## Citrate synthase 5, mitochondrial (CSY5), Arabidopsis thaliana [Q9M1D3]

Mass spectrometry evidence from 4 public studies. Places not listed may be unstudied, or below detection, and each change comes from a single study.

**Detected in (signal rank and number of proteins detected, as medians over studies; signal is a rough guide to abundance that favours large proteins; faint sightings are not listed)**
• mature pollen [#2400 of 3700 (1 study)]

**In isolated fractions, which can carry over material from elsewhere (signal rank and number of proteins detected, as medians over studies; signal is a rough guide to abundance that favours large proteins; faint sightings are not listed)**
• pollen, mitochondria [#200 of 880 (1 study)]

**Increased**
• nitrogen starvation vs control with nitrogen, in atg8 nine-gene mutant [Arabidopsis thaliana plants]: 2.6x (n=4)

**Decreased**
• light-grown vs dark-grown [Arabidopsis thaliana cell suspension cultures]: quantified only in dark (n=4)